== Arabidopsis thaliana AT3G23760.1, Transferring glycosyl group transferase ==

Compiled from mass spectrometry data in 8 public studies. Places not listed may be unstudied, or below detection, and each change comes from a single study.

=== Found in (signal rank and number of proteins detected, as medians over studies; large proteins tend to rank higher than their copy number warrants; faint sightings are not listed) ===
seed: #1600 of 7800 (1 study)
seedling: #2400 of 5700 (4 studies, 1400 to 3600)
whole plant: #4300 of 7700 (2 studies, 2800 to 5700)

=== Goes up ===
seeds of Arabidopsis thaliana accession Cvi-0 vs seeds of Arabidopsis thaliana accession Col-0; Cvi-0 vs Col-0, imbibed seeds, monosomal fraction: 5.7× (n=3)
Arabidopsis thaliana Col-0 plants; carbon starvation vs control with carbon: 2.7× (n=4)
Arabidopsis thaliana plants; carbon starvation vs control with carbon, in atg5 knockout: 4.1× (n=4)
Arabidopsis thaliana plants; carbon starvation vs control with carbon, in atg7 knockout: 5.6× (n=4)
Arabidopsis thaliana plants; carbon starvation vs control with carbon, in atg8 nine-gene mutant: 4.2× (n=4)

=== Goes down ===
Arabidopsis thaliana plants; nitrogen starvation vs control with nitrogen, in atg5 knockout: 4.4× (n=4)
Arabidopsis thaliana plants; nitrogen starvation vs control with nitrogen, in atg8 nine-gene mutant: 1.6× (n=4)